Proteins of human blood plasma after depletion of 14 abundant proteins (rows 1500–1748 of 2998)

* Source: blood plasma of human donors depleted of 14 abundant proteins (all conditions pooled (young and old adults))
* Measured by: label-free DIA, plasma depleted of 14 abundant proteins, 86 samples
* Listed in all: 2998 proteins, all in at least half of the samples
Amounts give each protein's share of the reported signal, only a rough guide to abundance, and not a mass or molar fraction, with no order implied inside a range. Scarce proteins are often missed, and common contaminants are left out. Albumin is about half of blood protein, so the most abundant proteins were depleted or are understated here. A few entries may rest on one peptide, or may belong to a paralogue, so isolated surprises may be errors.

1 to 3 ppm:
gene	protein id	name
ADH1A	P07327	Alcohol dehydrogenase 1A
AKR1C1	Q04828	Aldo-keto reductase family 1 member C1
ANGPTL2	Q9UKU9	Angiopoietin-related protein 2
ANGPTL4	Q9BY76	Angiopoietin-related protein 4
BHMT	Q93088	Betaine--homocysteine S-methyltransferase 1
CACYBP	Q9HB71	Calcyclin-binding protein
CADM3	Q8N126	Cell adhesion molecule 3
CALM1/CALM2/CALM3	P0DP23	Calmodulin-1
CCT3	P49368	T-complex protein 1 subunit gamma
CD36	P16671	Platelet glycoprotein 4
CDHR2	Q9BYE9	Cadherin-related family member 2
CES3	Q6UWW8	Carboxylesterase 3
CHST10	O43529	Carbohydrate sulfotransferase 10
COL14A1	Q05707	Collagen alpha-1(XIV) chain
CPA4	Q9UI42	Carboxypeptidase A4
CPB1	P15086	Carboxypeptidase B
CPNE1	Q99829	Copine-1
CSTB	P04080	Cystatin-B
CXCL16	Q9H2A7	C-X-C motif chemokine 16
DNASE2	O00115	Deoxyribonuclease-2-alpha
DPYD	Q12882	Dihydropyrimidine dehydrogenase [NADP(+)]
EHD2	Q9NZN4	EH domain-containing protein 2
EIF2S1	P05198	Eukaryotic translation initiation factor 2 subunit 1
EIF2S2	P20042	Eukaryotic translation initiation factor 2 subunit 2
EIF4E	P06730	Eukaryotic translation initiation factor 4E
FASN	P49327	Fatty acid synthase
GALNT4	Q8N4A0	Polypeptide N-acetylgalactosaminyltransferase 4
GALNT5	Q7Z7M9	Polypeptide N-acetylgalactosaminyltransferase 5
GCLM	P48507	Glutamate--cysteine ligase regulatory subunit
GINM1	Q9NU53	Glycoprotein integral membrane protein 1
GLCE	O94923	D-glucuronyl C5-epimerase
GMPR2	Q9P2T1	GMP reductase 2
GNS	P15586	N-acetylglucosamine-6-sulfatase
GP1BB	P13224	Platelet glycoprotein Ib beta chain
HAGH	Q16775	Hydroxyacylglutathione hydrolase, mitochondrial
HNRNPK	P61978	Heterogeneous nuclear ribonucleoprotein K
IGKV3D-20	A0A0C4DH25	Immunoglobulin kappa variable 3D-20
IL7R	P16871	Interleukin-7 receptor subunit alpha
IQGAP2	Q13576	Ras GTPase-activating-like protein IQGAP2
IST1	P53990	IST1 homolog
LGALSL	Q3ZCW2	Galectin-related protein
LGMN	Q99538	Legumain
LMNB1	P20700	Lamin-B1
LRBA	P50851	Lipopolysaccharide-responsive and beige-like anchor protein
MAP2K1	Q02750	Dual specificity mitogen-activated protein kinase kinase 1
MAPK1	P28482	Mitogen-activated protein kinase 1
MARCKS	P29966	Myristoylated alanine-rich C-kinase substrate
METRNL	Q641Q3	Meteorin-like protein
MOB1B/MOB1A	Q7L9L4	MOB kinase activator 1B
NAPA	P54920	Alpha-soluble NSF attachment protein
NHLRC3	Q5JS37	NHL repeat-containing protein 3
NUDT5	Q9UKK9	ADP-sugar pyrophosphatase
PAFAH1B1	P43034	Platelet-activating factor acetylhydrolase IB subunit beta
PAICS	P22234	Bifunctional phosphoribosylaminoimidazole carboxylase/phosphoribosylaminoimidazole succinocarboxamide synthetase
PIN1	Q13526	Peptidyl-prolyl cis-trans isomerase NIMA-interacting 1
PITHD1	Q9GZP4	PITH domain-containing protein 1
PLBD2	Q8NHP8	Putative phospholipase B-like 2
PPP1CB	P62140	Serine/threonine-protein phosphatase PP1-beta catalytic subunit
PPP6R1	Q9UPN7	Serine/threonine-protein phosphatase 6 regulatory subunit 1
PSMC3	P17980	26S proteasome regulatory subunit 6A
PTGR1	Q14914	Prostaglandin reductase 1
RAB14	P61106	Ras-related protein Rab-14
RAB2A	P61019	Ras-related protein Rab-2A
RAB8A	P61006	Ras-related protein Rab-8A
REG4	Q9BYZ8	Regenerating islet-derived protein 4
RENBP	P51606	N-acylglucosamine 2-epimerase
RET	P07949	Proto-oncogene tyrosine-protein kinase receptor Ret
RETN	Q9HD89	Resistin
RGMB	Q6NW40	Repulsive guidance molecule B
SARS1	P49591	Serine--tRNA ligase, cytoplasmic
SEMA3A	Q14563	Semaphorin-3A
SEMA4G	Q9NTN9	Semaphorin-4G
SH3GL1	Q99961	Endophilin-A2
SIAE	Q9HAT2	Sialate O-acetylesterase
SIGLEC1	Q9BZZ2	Sialoadhesin
SMPDL3B	Q92485	Acid sphingomyelinase-like phosphodiesterase 3b
ST14	Q9Y5Y6	Suppressor of tumorigenicity 14 protein
ST3GAL1	Q11201	CMP-N-acetylneuraminate-beta-galactosamide-alpha-2,3-sialyltransferase 1
STK39	Q9UEW8	STE20/SPS1-related proline-alanine-rich protein kinase
STXBP2	Q15833	Syntaxin-binding protein 2
TJP2	Q9UDY2	Tight junction protein 2
TMOD3	Q9NYL9	Tropomodulin-3
UBE2O	Q9C0C9	(E3-independent) E2 ubiquitin-conjugating enzyme
VEGFD	O43915	Vascular endothelial growth factor D
VWA5A	O00534	von Willebrand factor A domain-containing protein 5A

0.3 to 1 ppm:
gene	accession	description
ADAM10	O14672	Disintegrin and metalloproteinase domain-containing protein 10
ADAM17	P78536	Disintegrin and metalloproteinase domain-containing protein 17
ADAMTSL5	Q6ZMM2	ADAMTS-like protein 5
ADGRL1	O94910	Adhesion G protein-coupled receptor L1
AEBP1	Q8IUX7	Adipocyte enhancer-binding protein 1
AHNAK	Q09666	Neuroblast differentiation-associated protein AHNAK
AIF1	P55008	Allograft inflammatory factor 1
ANGPTL1	O95841	Angiopoietin-related protein 1
AP1G1	O43747	AP-1 complex subunit gamma-1
APLP2	Q06481	Amyloid beta precursor like protein 2
APOA5	Q6Q788	Apolipoprotein A-V
APRT	P07741	Adenine phosphoribosyltransferase
ARAP1	Q96P48	Arf-GAP with Rho-GAP domain, ANK repeat and PH domain-containing protein 1
ARCN1	P48444	Coatomer subunit delta
ARHGAP45	Q92619	Rho GTPase-activating protein 45
ARHGAP6	O43182	Rho GTPase-activating protein 6
ASAP2	O43150	Arf-GAP with SH3 domain, ANK repeat and PH domain-containing protein 2
ASPDH	A6ND91	Aspartate dehydrogenase domain-containing protein
ASS1	P00966	Argininosuccinate synthase
ATP6V1B2	P21281	V-type proton ATPase subunit B, brain isoform
B3GALNT1	O75752	UDP-GalNAc:beta-1,3-N-acetylgalactosaminyltransferase 1
BAX	Q07812	Apoptosis regulator BAX
BPIFB1	Q8TDL5	BPI fold-containing family B member 1
BPNT1	O95861	3'(2'),5'-bisphosphate nucleotidase 1
BSG	P35613	Basigin
BZW1	Q7L1Q6	eIF5-mimic protein 2
C11orf68	Q9H3H3	UPF0696 protein C11orf68
CACHD1	Q5VU97	VWFA and cache domain-containing protein 1
CAMK1	Q14012	Calcium/calmodulin-dependent protein kinase type 1
CCDC126	Q96EE4	Coiled-coil domain-containing protein 126
CCL21	O00585	C-C motif chemokine 21
CCL23	P55773	C-C motif chemokine 23
CCL5	P13501	C-C motif chemokine 5
CCT7	Q99832	T-complex protein 1 subunit eta
CD209	Q9NNX6	CD209 antigen
CD96	P40200	T-cell surface protein tactile
CELSR1	Q9NYQ6	Cadherin EGF LAG seven-pass G-type receptor 1
CHGB	P05060	Secretogranin-1
CHMP1B	Q7LBR1	Charged multivesicular body protein 1b
CHMP2A	O43633	Charged multivesicular body protein 2a
CHMP4A	Q9BY43	Charged multivesicular body protein 4a
CHRD	Q9H2X0	Chordin
CKAP5	Q14008	Cytoskeleton-associated protein 5
CMPK1	P30085	UMP-CMP kinase
COL16A1	Q07092	Collagen alpha-1(XVI) chain
COL17A1	Q9UMD9	Collagen alpha-1(XVII) chain
COL2A1	P02458	Collagen alpha-1(II) chain
COPA	P53621	Coatomer subunit alpha
COPS4	Q9BT78	COP9 signalosome complex subunit 4
CPE	P16870	Carboxypeptidase E
CPVL	Q9H3G5	Probable serine carboxypeptidase CPVL
CRTAM	O95727	Cytotoxic and regulatory T-cell molecule
CSF1	P09603	Macrophage colony-stimulating factor 1
CYRIB	Q9NUQ9	CYFIP-related Rac1 interactor B
DCBLD2	Q96PD2	Discoidin, CUB and LCCL domain-containing protein 2
DCTN2	Q13561	Dynactin subunit 2
DDAH2	O95865	Putative hydrolase DDAH2
DDR2	Q16832	Discoidin domain-containing receptor 2
DIPK2B	Q9H7Y0	Divergent protein kinase domain 2B
DMKN	Q6E0U4	Dermokine
DNASE1	P24855	Deoxyribonuclease-1
DNM3	Q9UQ16	Dynamin-3
DOK2	O60496	Docking protein 2
EEF1D	P29692	Elongation factor 1-delta
EIF3B	P55884	Eukaryotic translation initiation factor 3 subunit B
EIF4G1	Q04637	Eukaryotic translation initiation factor 4 gamma 1
EMD	P50402	Emerin
EPHB2	P29323	Ephrin type-B receptor 2
EPS15	P42566	Epidermal growth factor receptor substrate 15
EPS15L1	Q9UBC2	Epidermal growth factor receptor substrate 15-like 1
ERBB2	P04626	Receptor tyrosine-protein kinase erbB-2
FABP6	P51161	Gastrotropin
FAM177A1	Q8N128	Protein FAM177A1
FAM20A	Q96MK3	Pseudokinase FAM20A
FAM3B	P58499	Protein FAM3B
FBLN5	Q9UBX5	Fibulin-5
FUT11	Q495W5	GDP-fucose protein O-fucosyltransferase 4
GLB1	P16278	Beta-galactosidase
GNPDA2	Q8TDQ7	Glucosamine-6-phosphate deaminase 2
GSPT1	P15170	Eukaryotic peptide chain release factor GTP-binding subunit ERF3A
GSTT1	P30711	Glutathione S-transferase theta-1
GTPBP2	Q9BX10	GTP-binding protein 2
H3-7	Q5TEC6	Histone H3-7
HK3	P52790	Hexokinase-3
HNRNPA2B1	P22626	Heterogeneous nuclear ribonucleoproteins A2/B1
HPGDS	O60760	Hematopoietic prostaglandin D synthase
HS6ST1	O60243	Heparan-sulfate 6-O-sulfotransferase 1
IGLV3-19	P01714	Immunoglobulin lambda variable 3-19
IGLV3-25	P01717	Immunoglobulin lambda variable 3-25
IL27RA	Q6UWB1	Interleukin-27 receptor subunit alpha
LCP2	Q13094	Lymphocyte cytosolic protein 2
LIFR	P42702	Leukemia inhibitory factor receptor
LILRA5	A6NI73	Leukocyte immunoglobulin-like receptor subfamily A member 5
LOXL3	P58215	Lysyl oxidase homolog 3
LRIG2	O94898	Leucine-rich repeats and immunoglobulin-like domains protein 2
LRP5	O75197	Low-density lipoprotein receptor-related protein 5
LRRFIP1	Q32MZ4	Leucine-rich repeat flightless-interacting protein 1
MAN2B2	Q9Y2E5	Epididymis-specific alpha-mannosidase
MANF	P55145	Mesencephalic astrocyte-derived neurotrophic factor
MAT2B	Q9NZL9	Methionine adenosyltransferase 2 subunit beta
MGAM	O43451	Maltase-glucoamylase
MLEC	Q14165	Malectin
MTPN	P58546	Myotrophin
MXRA5	Q9NR99	Matrix-remodeling-associated protein 5
MYOM3	Q5VTT5	Myomesin-3
NAE1	Q13564	NEDD8-activating enzyme E1 regulatory subunit
NEU1	Q99519	Sialidase-1
NIBAN2	Q96TA1	Protein Niban 2
NID2	Q14112	Nidogen-2
NPTX1	Q15818	Neuronal pentraxin-1
NT5C	Q8TCD5	5'(3')-deoxyribonucleotidase, cytosolic type
NUDT2	P50583	Bis(5'-nucleosyl)-tetraphosphatase [asymmetrical]
NUDT3	O95989	Diphosphoinositol polyphosphate phosphohydrolase 1
OTUB1	Q96FW1	Ubiquitin thioesterase OTUB1
PAFAH1B2	P68402	Platelet-activating factor acetylhydrolase IB subunit alpha2
PAIP1	Q9H074	Polyadenylate-binding protein-interacting protein 1
PCBD1	P61457	Pterin-4-alpha-carbinolamine dehydratase
PCDHB16/PCDHB8	Q9NRJ7	Protocadherin beta-16
PDGFC	Q9NRA1	Platelet-derived growth factor C
PFKP	Q01813	ATP-dependent 6-phosphofructokinase, platelet type
PGLS	O95336	6-phosphogluconolactonase
PGP	A6NDG6	Glycerol-3-phosphate phosphatase
PKD1	P98161	Polycystin-1
PLCB3	Q01970	1-phosphatidylinositol 4,5-bisphosphate phosphodiesterase beta-3
PLEKHF2	Q9H8W4	Pleckstrin homology domain-containing family F member 2
PLEKHO2	Q8TD55	Pleckstrin homology domain-containing family O member 2
PLOD1	Q02809	Procollagen-lysine,2-oxoglutarate 5-dioxygenase 1
PPME1	Q9Y570	Protein phosphatase methylesterase 1
PRKACA	P17612	cAMP-dependent protein kinase catalytic subunit alpha
PRKCA	P17252	Protein kinase C alpha type
PRKCB	P05771	Protein kinase C beta type
PSMB10	P40306	Proteasome subunit beta type-10
PSMD11	O00231	26S proteasome non-ATPase regulatory subunit 11
PSMD12	O00232	26S proteasome non-ATPase regulatory subunit 12
PSMD2	Q13200	26S proteasome non-ATPase regulatory subunit 2
PSMF1	Q92530	Proteasome inhibitor PI31 subunit
PTGFRN	Q9P2B2	Prostaglandin F2 receptor negative regulator
PTPN12	Q05209	Tyrosine-protein phosphatase non-receptor type 12
PURA	Q00577	Transcriptional activator protein Pur-alpha
RAB5B	P61020	Ras-related protein Rab-5B
RAD23A	P54725	UV excision repair protein RAD23 homolog A
RAP1GAP2	Q684P5	Rap1 GTPase-activating protein 2
RPL29	P47914	Large ribosomal subunit protein eL29
RPSA	P08865	Small ribosomal subunit protein uS2
SBDS	Q9Y3A5	Ribosome maturation protein SBDS
SCARA5	Q6ZMJ2	Scavenger receptor class A member 5
SEC23IP	Q9Y6Y8	SEC23-interacting protein
SFRP4	Q6FHJ7	Secreted frizzled-related protein 4
SLC2A3	P11169	Solute carrier family 2, facilitated glucose transporter member 3
SNX1	Q13596	Sorting nexin-1
SOD1	P00441	Superoxide dismutase [Cu-Zn]
SPESP1	Q6UW49	Sperm equatorial segment protein 1
SUMF1	Q8NBK3	Formylglycine-generating enzyme
SUMF2	Q8NBJ7	Inactive C-alpha-formylglycine-generating enzyme 2
SYK	P43405	Tyrosine-protein kinase SYK
TLN2	Q9Y4G6	Talin-2
TMEM40	Q8WWA1	Transmembrane protein 40
TPM2	P07951	Tropomyosin beta chain
UBE2V2	Q15819	Ubiquitin-conjugating enzyme E2 variant 2
UNC45A	Q9H3U1	Protein unc-45 homolog A
UPB1	Q9UBR1	Beta-ureidopropionase
VPS29	Q9UBQ0	Vacuolar protein sorting-associated protein 29
XPO7	Q9UIA9	Exportin-7
YOD1	Q5VVQ6	Ubiquitin thioesterase OTU1